## Pseudomonas aeruginosa dnaJ (Chaperone protein DnaJ)

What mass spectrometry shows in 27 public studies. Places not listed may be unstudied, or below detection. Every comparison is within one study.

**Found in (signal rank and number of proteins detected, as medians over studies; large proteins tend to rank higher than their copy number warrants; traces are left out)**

- cultured cells (Pseudomonas aeruginosa with Pseudomonas phage WCHPA-P1); no. 180 of 3400 (1 study)
- intracellular in epithelial cells (Pseudomonas aeruginosa with Homo sapiens); no. 490 of 4200 (1 study)
- cultured cells; no. 390 of 2600 (21 studies, middle half 270 to 430)
- cultured cells (Pseudomonas aeruginosa with Pseudomonas phage phiKZ); no. 650 of 3000 (2 studies, 250 to 1000)

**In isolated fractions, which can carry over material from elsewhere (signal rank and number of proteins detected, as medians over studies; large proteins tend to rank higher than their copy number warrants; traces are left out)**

- cultured cells, extracellular vesicles; no. 120 of 1800 (1 study)
- cultured cells, polyphosphate granule-enriched pellet; no. 150 of 720 (1 study)
- cultured cells, soluble fraction; no. 340 of 2200 (1 study)
- cultured cells, membranes; no. 460 of 3600 (1 study)

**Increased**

- Pseudomonas aeruginosa clinical isolate LESlike1 grown in cation-adjusted Mueller-Hinton broth | tobramycin (2 h) vs untreated 2 h control | 1.7× (n=4)
- Pseudomonas aeruginosa UCBPP-PA14 cells in MOPS minimal medium | nutrient-replete growth vs 48 h nitrogen starvation | 1.7× (n=4)

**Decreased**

- Pseudomonas aeruginosa PA14 liquid cultures | 6 h vs 1 h of growth | 1.6× (n=4)
- Pseudomonas aeruginosa PA14 liquid cultures | 10 h vs 1 h of growth | 1.7× (n=4)